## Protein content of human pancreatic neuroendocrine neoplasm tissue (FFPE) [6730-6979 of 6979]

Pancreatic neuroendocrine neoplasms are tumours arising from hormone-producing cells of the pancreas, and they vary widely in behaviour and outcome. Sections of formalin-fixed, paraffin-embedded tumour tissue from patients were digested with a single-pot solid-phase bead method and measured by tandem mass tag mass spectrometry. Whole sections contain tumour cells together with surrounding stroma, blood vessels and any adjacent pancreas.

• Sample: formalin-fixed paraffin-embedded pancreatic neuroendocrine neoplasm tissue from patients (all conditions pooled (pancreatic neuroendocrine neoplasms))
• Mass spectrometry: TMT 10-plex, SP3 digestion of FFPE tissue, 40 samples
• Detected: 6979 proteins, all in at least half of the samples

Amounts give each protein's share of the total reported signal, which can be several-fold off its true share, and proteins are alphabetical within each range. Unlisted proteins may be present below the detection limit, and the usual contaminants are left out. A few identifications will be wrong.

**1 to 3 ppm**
ADCY5 (Adenylate cyclase type 5); ADGRG1 (Adhesion G-protein coupled receptor G1); ADGRL1 (Adhesion G protein-coupled receptor L1); AMER3 (APC membrane recruitment protein 3); AMOTL1 (Angiomotin-like protein 1); ATG5 (Autophagy protein 5); ATP11B (Phospholipid-transporting ATPase IF); ATP6V1G2 (V-type proton ATPase subunit G 2); ATR (Serine/threonine-protein kinase ATR); BAZ1A (Bromodomain adjacent to zinc finger domain protein 1A); BCL7B (B-cell CLL/lymphoma 7 protein family member B); BCL9L (B-cell CLL/lymphoma 9-like protein); BICC1 (Protein bicaudal C homolog 1); BICD1 (Protein bicaudal D homolog 1); BLTP2 (Bridge-like lipid transfer protein family member 2); BLTP3B (Bridge-like lipid transfer protein family member 3B); BOD1 (Biorientation of chromosomes in cell division protein 1); BRAF (Serine/threonine-protein kinase B-raf); BSDC1 (BSD domain-containing protein 1); C11orf98 (Uncharacterized protein C11orf98); C2CD4A (C2 calcium-dependent domain-containing protein 4A); C6orf89 (Bombesin receptor-activated protein C6orf89); CABIN1 (Calcineurin-binding protein cabin-1).
CACNB2 (Voltage-dependent L-type calcium channel subunit beta-2); CACTIN (Splicing factor Cactin); CALCA (Calcitonin); CAMSAP2 (Calmodulin-regulated spectrin-associated protein 2); CARD16 (Caspase recruitment domain-containing protein 16); CCDC92 (Coiled-coil domain-containing protein 92); CCSER1 (Serine-rich coiled-coil domain-containing protein 1); CEACAM5 (Cell adhesion molecule CEACAM5); CEACAM6 (Cell adhesion molecule CEACAM6); CEP57 (Centrosomal protein of 57 kDa); CFAP100 (Cilia- and flagella-associated protein 100); CMPK2 (UMP-CMP kinase 2, mitochondrial); COQ3 (Ubiquinone biosynthesis O-methyltransferase, mitochondrial); CPNE4 (Copine-4); CREBBP (CREB-binding protein); CRYBA2 (Beta-crystallin A2); CWC25 (Pre-mRNA-splicing factor CWC25 homolog); CWF19L2 (CWF19-like protein 2); DENND2D (DENN domain-containing protein 2D); DLG4 (Disks large homolog 4); DNAAF2 (Protein kintoun); DOHH (Deoxyhypusine hydroxylase); DOK2 (Docking protein 2).
DVL3 (Segment polarity protein dishevelled homolog DVL-3); DYRK1A (Dual specificity tyrosine-phosphorylation-regulated kinase 1A); ECT2 (Protein ECT2); ELL (RNA polymerase II elongation factor ELL); EMCN (Endomucin); EMILIN3 (EMILIN-3); EPHA3 (Ephrin type-A receptor 3); ERCC2 (General transcription and DNA repair factor IIH helicase subunit XPD); EXOC3L4 (Exocyst complex component 3-like protein 4); FBP2 (Fructose-1,6-bisphosphatase isozyme 2); FBXO30 (F-box only protein 30); FBXO31 (F-box only protein 31); FBXO7 (F-box only protein 7); FMNL1 (Formin-like protein 1); FOSL2 (Fos-related antigen 2); FXYD6 (FXYD domain-containing ion transport regulator 6); GAS2L1 (GAS2-like protein 1); GCHFR (GTP cyclohydrolase 1 feedback regulatory protein); GCNT1 (Beta-1,3-galactosyl-O-glycosyl-glycoprotein beta-1,6-N-acetylglucosaminyltransferase); GDAP1L1 (Ganglioside-induced differentiation-associated protein 1-like 1); GLE1 (mRNA export factor GLE1); GNPNAT1 (Glucosamine 6-phosphate N-acetyltransferase); GRK3 (G protein-coupled receptor kinase 3).
HAUS5 (HAUS augmin-like complex subunit 5); HDAC4 (Histone deacetylase 4); HELZ2 (3'-5' exoribonuclease HELZ2); HGFAC (Hepatocyte growth factor activator serine protease); HOGA1 (4-hydroxy-2-oxoglutarate aldolase, mitochondrial); HSPA6 (Heat shock 70 kDa protein 6); IGHD (Immunoglobulin heavy constant delta); IGHV3-7 (Immunoglobulin heavy variable 3-7); IGKV1-16 (Immunoglobulin kappa variable 1-16); IGKV1D-33 (Immunoglobulin kappa variable 1D-33); ILRUN (Protein ILRUN); IRAK1 (Interleukin-1 receptor-associated kinase 1); JAK2 (Tyrosine-protein kinase JAK2); KCNJ6 (G protein-activated inward rectifier potassium channel 2); KIF16B (Kinesin-like protein KIF16B); KLHDC10 (Kelch domain-containing protein 10); KLHL26 (Kelch-like protein 26); KSR2 (Kinase suppressor of Ras 2); L1RE1 (LINE-1 retrotransposable element ORF1 protein); LAMB3 (Laminin subunit beta-3); MAF1 (Repressor of RNA polymerase III transcription MAF1 homolog); MAP3K11 (Mitogen-activated protein kinase kinase kinase 11); MAP4K3 (Mitogen-activated protein kinase kinase kinase kinase 3).
MARCHF6 (E3 ubiquitin-protein ligase MARCHF6); MET (Hepatocyte growth factor receptor); MKLN1 (Muskelin); MKRN1 (E3 ubiquitin-protein ligase makorin-1); MTO1 (5-taurinomethyluridine-[tRNA] synthase subunit MTO1, mitochondrial); MTTP (Microsomal triglyceride transfer protein large subunit); N4BP2 (NEDD4-binding protein 2); NAV2 (Neuron navigator 2); NCAM2 (Neural cell adhesion molecule 2); NCS1 (Neuronal calcium sensor 1); NFIX (Nuclear factor 1 X-type); NKD2 (Protein naked cuticle homolog 2); NOL4L (Nucleolar protein 4-like); NSD2 (Histone-lysine N-methyltransferase NSD2); NTM (Neurotrimin); PAG1 (Phosphoprotein associated with glycosphingolipid-enriched microdomains 1); PCBP4 (Poly(rC)-binding protein 4); PCDHB8 (Protocadherin beta-8); PDE3B (cGMP-inhibited 3',5'-cyclic phosphodiesterase 3B); PHYHD1 (Phytanoyl-CoA dioxygenase domain-containing protein 1); PIAS1 (E3 SUMO-protein ligase PIAS1); PIK3CA (Phosphatidylinositol 4,5-bisphosphate 3-kinase catalytic subunit alpha isoform); PIP4P2 (Type 2 phosphatidylinositol 4,5-bisphosphate 4-phosphatase).
PKD2 (Polycystin-2); PNKD (Probable thioesterase PNKD); POGK (Pogo transposable element with KRAB domain); POMGNT1 (Protein O-linked-mannose beta-1,2-N-acetylglucosaminyltransferase 1); PPTC7 (Protein phosphatase PTC7 homolog); PRG2 (Bone marrow proteoglycan); PRIM1 (DNA primase small subunit); PRKAG2 (5'-AMP-activated protein kinase subunit gamma-2); PSTPIP1 (Proline-serine-threonine phosphatase-interacting protein 1); PTPN13 (Tyrosine-protein phosphatase non-receptor type 13); PUS3 (tRNA pseudouridine(38/39) synthase); RAB15 (Ras-related protein Rab-15); RAB27B (Ras-related protein Rab-27B); RAPGEF1 (Rap guanine nucleotide exchange factor 1); RCCD1 (RCC1 domain-containing protein 1); RDH12 (Retinol dehydrogenase 12); REG1A (Lithostathine-1-alpha); RIC1 (Guanine nucleotide exchange factor subunit RIC1); RLBP1 (Retinaldehyde-binding protein 1); RNF141 (RING finger protein 141); RTL8C (Retrotransposon Gag-like protein 8C); SAMSN1 (SAM domain-containing protein SAMSN-1); SBSPON (Somatomedin-B and thrombospondin type-1 domain-containing protein).
SELENOF (Selenoprotein F); SLC26A2 (Sulfate transporter); SLC7A14 (Solute carrier family 7 member 14); SOWAHA (Ankyrin repeat domain-containing protein SOWAHA); SPN (Leukosialin); SPP1 (Osteopontin); SPRY4 (Protein sprouty homolog 4); SQLE (Squalene monooxygenase); STK32C (Serine/threonine-protein kinase 32C); SUZ12 (Polycomb protein SUZ12); SYN2 (Synapsin-2); SYNGR3 (Synaptogyrin-3); THSD7A (Thrombospondin type-1 domain-containing protein 7A); TMEM54 (Transmembrane protein 54); TONSL (Tonsoku-like protein); TRAF3IP1 (TRAF3-interacting protein 1); TXNDC11 (Thioredoxin domain-containing protein 11); UGT1A4 (UDP-glucuronosyltransferase 1A4); VSIG4 (V-set and immunoglobulin domain-containing protein 4); WDR47 (WD repeat-containing protein 47); XDH (Xanthine dehydrogenase/oxidase); ZBTB20 (Zinc finger and BTB domain-containing protein 20); ZFP36L2 (mRNA decay activator protein ZFP36L2).
ZNF511 (Zinc finger protein 511); ZNG1F (Zinc-regulated GTPase metalloprotein activator 1F).

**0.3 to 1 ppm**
ABCD4 (Lysosomal cobalamin transporter ABCD4); ABLIM3 (Actin-binding LIM protein 3); ADRA2A (Alpha-2A adrenergic receptor); ALDH3B1 (Aldehyde dehydrogenase family 3 member B1); AMBRA1 (Activating molecule in BECN1-regulated autophagy protein 1); ANAPC2 (Anaphase-promoting complex subunit 2); ANKRD13D (Ankyrin repeat domain-containing protein 13D); ASAP2 (Arf-GAP with SH3 domain, ANK repeat and PH domain-containing protein 2); BTN3A1 (Butyrophilin subfamily 3 member A1); CACUL1 (CDK2-associated and cullin domain-containing protein 1); CASKIN1 (Caskin-1); CCDC14 (Coiled-coil domain-containing protein 14); CEP55 (Centrosomal protein of 55 kDa); CKAP2 (Cytoskeleton-associated protein 2); CLCN4 (H(+)/Cl(-) exchange transporter 4); CYP4V2 (Cytochrome P450 4V2); CYTH1 (Cytohesin-1); DNAJC14 (DnaJ homolog subfamily C member 14); DVL1 (Segment polarity protein dishevelled homolog DVL-1); ELL2 (RNA polymerase II elongation factor ELL2); EPB41L4A (Band 4.1-like protein 4A); EPC2 (Enhancer of polycomb homolog 2); FAM184A (Protein FAM184A).
FANCI (Fanconi anemia group I protein); FAS (Tumor necrosis factor receptor superfamily member 6); FRAS1 (Extracellular matrix organizing protein FRAS1); FYN (Tyrosine-protein kinase Fyn); GINS4 (DNA replication complex GINS protein SLD5); GMIP (GEM-interacting protein); GTF2H4 (General transcription factor IIH subunit 4); GZMA (Granzyme A); HEMK2 (Methyltransferase HEMK2); HMMR (Hyaluronan mediated motility receptor); HNF1A (Hepatocyte nuclear factor 1-alpha); IGSF3 (Immunoglobulin superfamily member 3); IKBKB (Inhibitor of nuclear factor kappa-B kinase subunit beta); KLF3 (Krueppel-like factor 3); KNDC1 (Kinase non-catalytic C-lobe domain-containing protein 1); LIMD2 (LIM domain-containing protein 2); LRMDA (Leucine-rich melanocyte differentiation-associated protein); LYST (Lysosomal-trafficking regulator); MAGI3 (Membrane-associated guanylate kinase, WW and PDZ domain-containing protein 3); MAPKBP1 (Mitogen-activated protein kinase-binding protein 1); MEX3C (RNA-binding E3 ubiquitin-protein ligase MEX3C); MON1B (Vacuolar fusion protein MON1 homolog B); MRS2 (Magnesium transporter MRS2 homolog, mitochondrial).
MTNAP1 (Mitochondrial nucleoid-associated protein 1); MTUS2 (Microtubule-associated tumor suppressor candidate 2); MYO9A (Unconventional myosin-IXa); NHSL1 (NHS-like protein 1); NR2F6 (Nuclear receptor subfamily 2 group F member 6); NRDE2 (Nuclear exosome regulator NRDE2); NSMCE2 (E3 SUMO-protein ligase NSE2); NUP42 (Nucleoporin NUP42); PFKFB3 (6-phosphofructo-2-kinase/fructose-2,6-bisphosphatase 3); PIAS2 (E3 SUMO-protein ligase PIAS2); PITPNM2 (Membrane-associated phosphatidylinositol transfer protein 2); Q6ZRH9 (Uncharacterized protein FLJ46347); RAB6C (Ras-related protein Rab-6C); RGPD8 (RANBP2-like and GRIP domain-containing protein 8); SHBG (Sex hormone-binding globulin); SLC23A2 (Solute carrier family 23 member 2); SLC35D3 (Solute carrier family 35 member D3); SLC38A4 (Sodium-coupled neutral amino acid transporter 4); SLC6A17 (Sodium-dependent neutral amino acid transporter SLC6A17); SMARCD3 (SWI/SNF-related matrix-associated actin-dependent regulator of chromatin subfamily D member 3); SPC25 (Kinetochore protein Spc25); SYBU (Syntabulin); TAB2 (TGF-beta-activated kinase 1 and MAP3K7-binding protein 2).
TAF5 (Transcription initiation factor TFIID subunit 5); THAP12 (52 kDa repressor of the inhibitor of the protein kinase); TLE5 (TLE family member 5); TPRKB (EKC/KEOPS complex subunit TPRKB); TRIM32 (E3 ubiquitin-protein ligase TRIM32); TSPYL2 (Testis-specific Y-encoded-like protein 2); UBP1 (Upstream-binding protein 1); VGLL4 (Transcription cofactor vestigial-like protein 4); WASH6P (WAS protein family homolog 6); WASHC2C (WASH complex subunit 2C); YIF1B (Protein YIF1B); ZFYVE27 (Protrudin).

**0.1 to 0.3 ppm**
CCDC88B (Coiled-coil domain-containing protein 88B); CERS5 (Ceramide synthase 5); FZD6 (Frizzled-6); MARVELD1 (MARVEL domain-containing protein 1); TLK1 (Serine/threonine-protein kinase tousled-like 1); TUBA1C (Tubulin alpha-1C chain).